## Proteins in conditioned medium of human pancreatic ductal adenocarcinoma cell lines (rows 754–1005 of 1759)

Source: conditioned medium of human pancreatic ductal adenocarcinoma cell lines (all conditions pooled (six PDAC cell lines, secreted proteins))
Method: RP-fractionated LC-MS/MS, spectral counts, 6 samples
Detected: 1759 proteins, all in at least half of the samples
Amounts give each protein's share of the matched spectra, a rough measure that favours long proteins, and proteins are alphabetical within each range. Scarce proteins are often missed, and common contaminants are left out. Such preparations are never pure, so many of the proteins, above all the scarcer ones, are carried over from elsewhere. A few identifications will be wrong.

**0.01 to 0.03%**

| Gene | Protein id | Description | Annotated in |
| --- | --- | --- | --- |
| ABRACL | Q9P1F3 | Costars family protein ABRACL |  |
| ACIN1 | Q9UKV3 | Apoptotic chromatin condensation inducer in the nucleus | nucleus and nucleoplasm |
| ACP1 | P24666 | Low molecular weight phosphotyrosine protein phosphatase | cytoplasm |
| ACYP1 | P07311 | Acylphosphatase-1 |  |
| ADAM17 | P78536 | Disintegrin and metalloproteinase domain-containing protein 17 | cell membrane |
| ADGRE5 | P48960 | Adhesion G protein-coupled receptor E5 | cell membrane and secreted |
| ADGRG1 | Q9Y653 | Adhesion G-protein coupled receptor G1 | cell membrane and secreted |
| ADH5 | P11766 | Alcohol dehydrogenase class-3 | cytoplasm |
| ADSL | P30566 | Adenylosuccinate lyase |  |
| AHNAK2 | Q8IVF2 | Protein AHNAK2 | nucleus |
| AKR1C3 | P42330 | Aldo-keto reductase family 1 member C3 | cytoplasm |
| ALDOC | P09972 | Fructose-bisphosphate aldolase C |  |
| ALPP | P05187 | Alkaline phosphatase, placental type | cell membrane |
| ANXA11 | P50995 | Annexin A11 | cytoplasm and melanosome |
| ARCN1 | P48444 | Coatomer subunit delta | cytoplasm and Golgi |
| ARL1 | P40616 | ADP-ribosylation factor-like protein 1 | Golgi and membrane |
| ARL6IP5 | O75915 | PRA1 family protein 3 | endoplasmic reticulum and cell membrane |
| ARSA | P15289 | Arylsulfatase A | endoplasmic reticulum and lysosome |
| ATP1B3 | P54709 | Sodium/potassium-transporting ATPase subunit beta-3 | apical cell membrane and basolateral cell membrane |
| ATP5F1C | P36542 | ATP synthase F(1) complex subunit gamma, mitochondrial | mitochondrion |
| B3GNT3 | Q9Y2A9 | N-acetyllactosaminide beta-1,3-N-acetylglucosaminyltransferase 3 | Golgi |
| B4GALT4 | O60513 | Beta-1,4-galactosyltransferase 4 | Golgi and secreted |
| B4GAT1 | O43505 | Beta-1,4-glucuronyltransferase 1 | Golgi |
| BCLAF1 | Q9NYF8 | Bcl-2-associated transcription factor 1 | cytoplasm and nucleus |
| BLVRA | P53004 | Biliverdin reductase A | cytoplasm and cytosol |
| BOLA2 | Q9H3K6 | BolA-like protein 2 | cytoplasm and nucleus |
| BPNT1 | O95861 | 3'(2'),5'-bisphosphate nucleotidase 1 |  |
| BZW2 | Q9Y6E2 | eIF5-mimic protein 1 | cytoplasm |
| CACYBP | Q9HB71 | Calcyclin-binding protein | nucleus and cytoplasm |
| CBX5 | P45973 | Chromobox protein homolog 5 | nucleus and chromosome |
| CD14 | P08571 | Monocyte differentiation antigen CD14 | cell membrane and secreted |
| CD276 | Q5ZPR3 | CD276 antigen | membrane |
| CD2AP | Q9Y5K6 | CD2-associated protein | cytoplasm and cytoskeleton |
| CD55 | P08174 | Complement decay-accelerating factor | cell membrane and secreted |
| CD81 | P60033 | CD81 antigen | cell membrane and basolateral cell membrane |
| CEMIP2 | Q9UHN6 | Cell surface hyaluronidase CEMIP2 | cell membrane |
| CHGB | P05060 | Secretogranin-1 | secreted |
| COTL1 | Q14019 | Coactosin-like protein | cytoplasm and cytoskeleton |
| CPA4 | Q9UI42 | Carboxypeptidase A4 | secreted |
| CPE | P16870 | Carboxypeptidase E | cytoplasmic vesicle and secretory vesicle |
| CPNE3 | O75131 | Copine-3 | nucleus and cytoplasm |
| CRK | P46108 | Adapter molecule crk | cytoplasm and cell membrane |
| CSPG4 | Q6UVK1 | Chondroitin sulfate proteoglycan 4 | cell membrane and apical cell membrane |
| CTSS | P25774 | Cathepsin S | lysosome and secreted |
| CTTN | Q14247 | Src substrate cortactin | cytoplasm and cytoskeleton |
| CYB5B | O43169 | Cytochrome b5 type B | mitochondrion |
| CYP2S1 | Q96SQ9 | Cytochrome P450 2S1 | endoplasmic reticulum and microsome membrane |
| DBN1 | Q16643 | Drebrin | cytoplasm and cell projection |
| DCTN2 | Q13561 | Dynactin subunit 2 | cytoplasm and cytoskeleton |
| DDAH2 | O95865 | Putative hydrolase DDAH2 | cytoplasm and mitochondrion |
| DDT | P30046 | D-dopachrome decarboxylase | cytoplasm |
| DDX21 | Q9NR30 | Nucleolar RNA helicase 2 | nucleus and nucleolus |
| DDX39A | O00148 | ATP-dependent RNA helicase DDX39A | nucleus and cytoplasm |
| DDX39B | Q13838 | Spliceosome RNA helicase DDX39B | nucleus and cytoplasm |
| DEK | P35659 | Protein DEK | nucleus |
| DHRS7 | Q9Y394 | Dehydrogenase/reductase SDR family member 7 | endoplasmic reticulum |
| DIABLO | Q9NR28 | Diablo IAP-binding mitochondrial protein | mitochondrion and cytoplasm |
| DKK3 | Q9UBP4 | Dickkopf-related protein 3 | secreted |
| DNAJC8 | O75937 | DnaJ homolog subfamily C member 8 | nucleus |
| DPY19L1 | A0A1B0GW05 | Isoform of Q2PZI1, Probable C-mannosyltransferase DPY19L1 |  |
| DSP | P15924 | Desmoplakin | cell junction and desmosome |
| DUT | P33316 | Deoxyuridine 5'-triphosphate nucleotidohydrolase, mitochondrial | nucleus and mitochondrion |
| EFNA1 | P20827 | Ephrin-A1 | cell membrane and secreted |
| EIF2AK2 | P19525 | Interferon-induced, double-stranded RNA-activated protein kinase | cytoplasm and nucleus |
| EIF2B1 | Q14232 | Translation initiation factor eIF2B subunit alpha | cytoplasm and cytosol |
| EIF2S1 | P05198 | Eukaryotic translation initiation factor 2 subunit 1 | cytoplasm and stress granule |
| EIF3B | P55884 | Eukaryotic translation initiation factor 3 subunit B | cytoplasm and stress granule |
| EIF3E | P60228 | Eukaryotic translation initiation factor 3 subunit E | cytoplasm and nucleus |
| EIF5 | P55010 | Eukaryotic translation initiation factor 5 | cytoplasm |
| ELOVL1 | Q9BW60 | Very long chain fatty acid elongase 1 | endoplasmic reticulum |
| EMD | P50402 | Emerin | nucleus |
| EML2 | O95834 | Echinoderm microtubule-associated protein-like 2 | cytoplasm and cytoskeleton |
| ENG | P17813 | Endoglin | cell membrane |
| EPS8L2 | Q9H6S3 | Epidermal growth factor receptor kinase substrate 8-like protein 2 | cytoplasm and cell projection |
| ESD | P10768 | S-formylglutathione hydrolase | cytoplasm and cytoplasmic vesicle |
| EWSR1 | Q01844 | RNA-binding protein EWS | nucleus and cytoplasm |
| EXT1 | Q16394 | Exostosin-1 | Golgi and endoplasmic reticulum |
| FGF19 | O95750 | Fibroblast growth factor 19 | secreted |
| FGFBP1 | Q14512 | Fibroblast growth factor-binding protein 1 | secreted and extracellular space |
| FKBP2 | P26885 | Peptidyl-prolyl cis-trans isomerase FKBP2 | endoplasmic reticulum |
| FLOT2 | Q14254 | Flotillin-2 | cell membrane and membrane |
| FMC1 | Q96HJ9 | Protein FMC1 homolog | mitochondrion |
| FSTL3 | O95633 | Follistatin-related protein 3 | secreted and nucleus |
| FTSJ3 | Q8IY81 | pre-rRNA 2'-O-ribose RNA methyltransferase FTSJ3 | nucleus and nucleolus |
| FXYD5 | Q96DB9 | FXYD domain-containing ion transport regulator 5 | cell membrane and basolateral cell membrane |
| G3BP2 | Q9UN86 | Ras GTPase-activating protein-binding protein 2 | cytoplasm and stress granule |
| GAS6 | Q14393 | Growth arrest-specific protein 6 | secreted |
| GBA1 | P04062 | Lysosomal acid glucosylceramidase | lysosome |
| GBE1 | Q04446 | 1,4-alpha-glucan-branching enzyme |  |
| GHITM | Q9H3K2 | Growth hormone-inducible transmembrane protein | mitochondrion |
| GLRX | P35754 | Glutaredoxin-1 | cytoplasm |
| GPRC5C | Q9NQ84 | G-protein coupled receptor family C group 5 member C | cell membrane and cytoplasmic vesicle membrane |
| GSR | P00390 | Glutathione reductase, mitochondrial | mitochondrion and cytoplasm |
| H1-5 | P16401 | Histone H1.5 | nucleus and chromosome |
| HACD3 | Q9P035 | Very-long-chain (3R)-3-hydroxyacyl-CoA dehydratase 3 | endoplasmic reticulum |
| HDGFL2 | Q7Z4V5 | Hepatoma-derived growth factor-related protein 2 | nucleus and cytoplasm |
| HNRNPDL | O14979 | Heterogeneous nuclear ribonucleoprotein D-like | nucleus and cytoplasm |
| HNRNPR | O43390 | Heterogeneous nuclear ribonucleoprotein R | nucleus and microsome |
| HOXB3 | F8VXG0 | Isoform of P14651, Homeobox protein Hox-B3 |  |
| HSBP1 | O75506 | Heat shock factor-binding protein 1 | nucleus |
| HSD17B11 | Q8NBQ5 | Estradiol 17-beta-dehydrogenase 11 | endoplasmic reticulum and lipid droplet |
| HSD17B2 | P37059 | 17-beta-hydroxysteroid dehydrogenase type 2 | endoplasmic reticulum |
| IFITM3 | Q01628 | Interferon-induced transmembrane protein 3 | cell membrane and late endosome membrane |
| IGF2R | P11717 | Cation-independent mannose-6-phosphate receptor | Golgi and endosome membrane |
| IGFBP1 | P08833 | Insulin-like growth factor-binding protein 1 | secreted |
| IMPDH2 | P12268 | Inosine-5'-monophosphate dehydrogenase 2 | cytoplasm and nucleus |
| IMUP | Q9GZP8 | Immortalization up-regulated protein | nucleus |
| INF2 | Q27J81 | Inverted formin-2 | cytoplasm and perinuclear region |
| IRF2BP2 | Q7Z5L9 | Interferon regulatory factor 2-binding protein 2 | cytoplasm and nucleus |
| ISYNA1 | Q9NPH2 | Inositol-3-phosphate synthase 1 | cytoplasm |
| ITGB3 | P05106 | Integrin beta-3 | cell membrane and cell projection |
| ITM2B | Q9Y287 | Integral membrane protein 2B | Golgi and cell membrane |
| ITPR3 | Q14573 | Inositol 1,4,5-trisphosphate-gated calcium channel ITPR3 | endoplasmic reticulum and cytoplasmic vesicle |
| KARS1 | Q15046 | Lysine--tRNA ligase | cytoplasm and cytosol |
| KHSRP | Q92945 | Far upstream element-binding protein 2 | nucleus and cytoplasm |
| L1CAM | P32004 | Neural cell adhesion molecule L1 | cell membrane and cell projection |
| LAMP2 | P13473 | Lysosome-associated membrane glycoprotein 2 | lysosome and endosome membrane |
| LASP1 | Q14847 | LIM and SH3 domain protein 1 | cytoplasm and cell cortex |
| LBR | Q14739 | Delta(14)-sterol reductase LBR | nucleus and endoplasmic reticulum |
| LCLAT1 | Q6UWP7 | Lysocardiolipin acyltransferase 1 | endoplasmic reticulum |
| LFNG | Q8NES3 | Beta-1,3-N-acetylglucosaminyltransferase lunatic fringe | Golgi |
| LGALS4 | P56470 | Galectin-4 |  |
| LMNB2 | Q03252 | Lamin-B2 | nucleus |
| LY75 | O60449 | Lymphocyte antigen 75 | membrane |
| LYZ | P61626 | Lysozyme C | secreted |
| MACROH2A1 | O75367 | Core histone macro-H2A.1 | nucleus and chromosome |
| MAN1A1 | P33908 | Mannosyl-oligosaccharide 1,2-alpha-mannosidase IA | Golgi |
| MAN1A2 | O60476 | Mannosyl-oligosaccharide 1,2-alpha-mannosidase IB | Golgi |
| MAN2B1 | O00754 | Lysosomal alpha-mannosidase | lysosome |
| MAN2B2 | Q9Y2E5 | Epididymis-specific alpha-mannosidase | secreted |
| MAT2B | Q9NZL9 | Methionine adenosyltransferase 2 subunit beta |  |
| MBOAT7 | Q96N66 | Membrane-bound acylglycerophosphatidylinositol O-acyltransferase MBOAT7 | endoplasmic reticulum |
| MCFD2 | Q8NI22 | Multiple coagulation factor deficiency protein 2 | endoplasmic reticulum and Golgi |
| MCM6 | Q14566 | DNA replication licensing factor MCM6 | nucleus and chromosome |
| MGST1 | P10620 | Microsomal glutathione S-transferase 1 | endoplasmic reticulum and mitochondrion |
| MICB | Q29980 | MHC class I polypeptide-related sequence B | cell membrane |
| MINPP1 | Q9UNW1 | Multiple inositol polyphosphate phosphatase 1 | endoplasmic reticulum and secreted |
| MISP | Q8IVT2 | Mitotic interactor and substrate of PLK1 | cell junction and focal adhesion |
| MLEC | Q14165 | Malectin | endoplasmic reticulum |
| MMP2 | P08253 | 72 kDa type IV collagenase | secreted and extracellular space |
| MPDU1 | O75352 | Mannose-P-dolichol utilization defect 1 protein | membrane |
| MPZL1 | O95297 | Myelin protein zero-like protein 1 | membrane |
| MYDGF | Q969H8 | Myeloid-derived growth factor | secreted and endoplasmic reticulum |
| MYO1C | O00159 | Unconventional myosin-Ic | cytoplasm and nucleus |
| NAGA | P17050 | Alpha-N-acetylgalactosaminidase | lysosome |
| NAXE | Q8NCW5 | NAD(P)H-hydrate epimerase | mitochondrion and secreted |
| NEO1 | Q92859 | Neogenin | cell membrane |
| NEU1 | Q99519 | Sialidase-1 | lysosome and cell membrane |
| NNT | Q13423 | NAD(P) transhydrogenase, mitochondrial | mitochondrion |
| NOLC1 | Q14978 | Nucleolar and coiled-body phosphoprotein 1 | nucleus and nucleolus |
| NOP16 | Q9Y3C1 | Nucleolar protein 16 | nucleus and nucleolus |
| NPC2 | P61916 | NPC intracellular cholesterol transporter 2 | secreted and endoplasmic reticulum |
| NPLOC4 | Q8TAT6 | Nuclear protein localization protein 4 homolog | cytoplasm and cytosol |
| NRP2 | O60462 | Neuropilin-2 | membrane and secreted |
| NUCKS1 | Q9H1E3 | Nuclear ubiquitous casein and cyclin-dependent kinase substrate 1 | nucleus and chromosome |
| NUDT21 | O43809 | Cleavage and polyadenylation specificity factor subunit 5 | nucleus and cytoplasm |
| NUMA1 | Q14980 | Nuclear mitotic apparatus protein 1 | nucleus and nucleoplasm |
| OLFML2A | Q68BL7 | Olfactomedin-like protein 2A | secreted |
| OTUB1 | Q96FW1 | Ubiquitin thioesterase OTUB1 | cytoplasm |
| PCBP2 | Q15366 | Poly(rC)-binding protein 2 | nucleus and cytoplasm |
| PDCD5 | O14737 | Programmed cell death protein 5 |  |
| PDLIM5 | Q96HC4 | PDZ and LIM domain protein 5 | postsynaptic density and presynapse |
| PFAS | O15067 | Phosphoribosylformylglycinamidine synthase | cytoplasm |
| PGM2 | Q96G03 | Phosphopentomutase | cytoplasm and cytosol |
| PGRMC1 | O00264 | Membrane-associated progesterone receptor component 1 | microsome membrane and smooth endoplasmic reticulum membrane |
| PICALM | Q13492 | Phosphatidylinositol-binding clathrin assembly protein | cell membrane and membrane |
| PIN4 | Q9Y237 | Peptidyl-prolyl cis-trans isomerase NIMA-interacting 4 | nucleus and nucleolus |
| PLA2G15 | B4DJW4 | Isoform of Q8NCC3, Group XV phospholipase A2 |  |
| PLIN3 | O60664 | Perilipin-3 | lipid droplet and endosome membrane |
| POTEE | Q6S8J3 | POTE ankyrin domain family member E |  |
| PPCS | Q9HAB8 | Phosphopantothenate--cysteine ligase |  |
| PPP2R5D | Q14738 | Serine/threonine-protein phosphatase 2A 56 kDa regulatory subunit delta isoform | cytoplasm and nucleus |
| PRCP | P42785 | Lysosomal Pro-X carboxypeptidase | lysosome |
| PREP | P48147 | Prolyl endopeptidase | cytoplasm |
| PRSS3 | P35030 | Trypsin-3 | secreted |
| PSMB2 | P49721 | Proteasome subunit beta type-2 | cytoplasm and nucleus |
| PSMB5 | P28074 | Proteasome subunit beta type-5 | cytoplasm and nucleus |
| PSMD9 | O00233 | 26S proteasome non-ATPase regulatory subunit 9 |  |
| PTPA | Q15257 | Serine/threonine-protein phosphatase 2A activator | cytoplasm and nucleus |
| RAB5C | P51148 | Ras-related protein Rab-5C | cell membrane and early endosome membrane |
| RANBP2 | P49792 | E3 SUMO-protein ligase RanBP2 | nucleus and nuclear pore complex |
| RBM3 | P98179 | RNA-binding protein 3 | nucleus and cytoplasm |
| RBM39 | Q14498 | RNA-binding protein 39 | nucleus |
| RBP1 | P09455 | Retinol-binding protein 1 | cytoplasm and lipid droplet |
| RCC2 | Q9P258 | Protein RCC2 | nucleus and nucleolus |
| REEP5 | Q00765 | Receptor expression-enhancing protein 5 | endoplasmic reticulum and sarcoplasmic reticulum membrane |
| RPL10A | P62906 | Large ribosomal subunit protein uL1 | cytoplasm |
| RPL12 | P30050 | Large ribosomal subunit protein uL11 | cytoplasm |
| RPL21 | P46778 | Large ribosomal subunit protein eL21 | cytoplasm and cytosol |
| RPL23A | P62750 | Large ribosomal subunit protein uL23 | cytoplasm and nucleus |
| RPS10 | P46783 | Small ribosomal subunit protein eS10 | cytoplasm and nucleus |
| RPS6 | P62753 | Small ribosomal subunit protein eS6 | cytoplasm and nucleus |
| S100A13 | Q99584 | Protein S100-A13 | cytoplasm and secreted |
| S100P | P25815 | Protein S100-P | nucleus and cytoplasm |
| SARS1 | P49591 | Serine--tRNA ligase, cytoplasmic | cytoplasm and nucleus |
| SCAMP3 | O14828 | Secretory carrier-associated membrane protein 3 | membrane |
| SCARB2 | Q14108 | Lysosome membrane protein 2 | lysosome |
| SCCPDH | Q8NBX0 | Saccharopine dehydrogenase-like oxidoreductase |  |
| SCPEP1 | Q9HB40 | Retinoid-inducible serine carboxypeptidase | secreted |
| SECTM1 | Q8WVN6 | Secreted and transmembrane protein 1 | cell membrane and secreted |
| SEPTIN2 | Q15019 | Septin-2 | cytoplasm and cytoskeleton |
| SERPINE2 | P07093 | Glia-derived nexin | secreted and extracellular space |
| SERPINF1 | P36955 | Pigment epithelium-derived factor | secreted and melanosome |
| SERPINI1 | Q99574 | Neuroserpin | secreted and cytoplasmic vesicle |
| SET | Q01105 | Protein SET | cytoplasm and cytosol |
| SF3A1 | Q15459 | Splicing factor 3A subunit 1 | nucleus |
| SIL1 | Q9H173 | Nucleotide exchange factor SIL1 | endoplasmic reticulum |
| SLC12A2 | P55011 | Solute carrier family 12 member 2 | basolateral cell membrane |
| SLC16A3 | O15427 | Monocarboxylate transporter 4 | cell membrane and basolateral cell membrane |
| SLC25A11 | Q02978 | Mitochondrial 2-oxoglutarate/malate carrier protein | mitochondrion |
| SLC30A1 | Q9Y6M5 | Proton-coupled zinc antiporter SLC30A1 | cell membrane and basolateral cell membrane |
| SLK | Q9H2G2 | STE20-like serine/threonine-protein kinase | cytoplasm |
| SNRNP70 | P08621 | U1 small nuclear ribonucleoprotein 70 kDa | nucleus and nucleoplasm |
| SNRPD1 | P62314 | Small nuclear ribonucleoprotein Sm D1 | cytoplasm and cytosol |
| SORD | Q00796 | Sorbitol dehydrogenase | mitochondrion and cell projection |
| SPINT2 | O43291 | Kunitz-type protease inhibitor 2 | cell membrane and cytoplasm |
| SRI | P30626 | Sorcin | cytoplasm and sarcoplasmic reticulum membrane |
| SRSF2 | Q01130 | Serine/arginine-rich splicing factor 2 | nucleus and nucleoplasm |
| SSBP1 | Q04837 | Single-stranded DNA-binding protein, mitochondrial | mitochondrion |
| STT3A | P46977 | Dolichyl-diphosphooligosaccharide--protein glycosyltransferase subunit STT3A | endoplasmic reticulum |
| SULF2 | Q8IWU5 | Extracellular sulfatase Sulf-2 | endoplasmic reticulum and Golgi |
| TAP2 | X5CMH5 | Isoform of Q03519, Antigen peptide transporter 2 |  |
| TBCB | Q99426 | Tubulin-folding cofactor B | cytoplasm and cytoskeleton |
| TES | Q9UGI8 | Testin | cytoplasm and cell junction |
| TGOLN2 | O43493 | Trans-Golgi network integral membrane protein 2 | cell membrane and Golgi |
| TINAGL1 | Q9GZM7 | Tubulointerstitial nephritis antigen-like | secreted |
| TJP2 | Q9UDY2 | Tight junction protein 2 | cell junction and adherens junction |
| TMEM132A | Q24JP5 | Transmembrane protein 132A | Golgi and endoplasmic reticulum |
| TMEM165 | Q9HC07 | Putative divalent cation/proton antiporter TMEM165 | Golgi |
| TMEM43 | Q9BTV4 | Transmembrane protein 43 | endoplasmic reticulum and nucleus |
| TNFRSF10A | O00220 | Tumor necrosis factor receptor superfamily member 10A | cell membrane and membrane raft |
| TNFRSF12A | Q9NP84 | Tumor necrosis factor receptor superfamily member 12A | membrane |
| TNPO1 | Q92973 | Transportin-1 | cytoplasm and nucleus |
| TP53I3 | Q53FA7 | Quinone oxidoreductase PIG3 |  |
| TRIM28 | Q13263 | Transcription intermediary factor 1-beta | nucleus |
| TSPAN8 | P19075 | Tetraspanin-8 | cell membrane |
| TWF1 | Q12792 | Twinfilin-1 | cytoplasm and cytoskeleton |
| TWF2 | Q6IBS0 | Twinfilin-2 | cytoplasm and cytoskeleton |
| UBA2 | Q9UBT2 | SUMO-activating enzyme subunit 2 | cytoplasm and nucleus |
| UBE4A | Q14139 | Ubiquitin conjugation factor E4 A | cytoplasm |
| UBXN1 | Q04323 | UBX domain-containing protein 1 | cytoplasm |
| UCHL3 | P15374 | Ubiquitin carboxyl-terminal hydrolase isozyme L3 | cytoplasm |
| UGDH | O60701 | UDP-glucose 6-dehydrogenase |  |
| UGT1A10 | Q9HAW8 | UDP-glucuronosyltransferase 1A10 | endoplasmic reticulum |
| UROD | P06132 | Uroporphyrinogen decarboxylase | cytoplasm and cytosol |
| VGF | O15240 | Neurosecretory protein VGF | secreted and cytoplasmic vesicle |
| WDR77 | Q9BQA1 | Methylosome protein WDR77 | nucleus and cytoplasm |
| XPOT | O43592 | Exportin-T | nucleus and cytoplasm |
| YBX3 | P16989 | Y-box-binding protein 3 | cytoplasm and nucleus |
| ZC3H4 | Q9UPT8 | Zinc finger CCCH domain-containing protein 4 | chromosome |
| ZNF503 | Q96F45 | Zinc finger protein 503 | nucleus |
| ZYX | Q15942 | Zyxin | cytoplasm and cytoskeleton |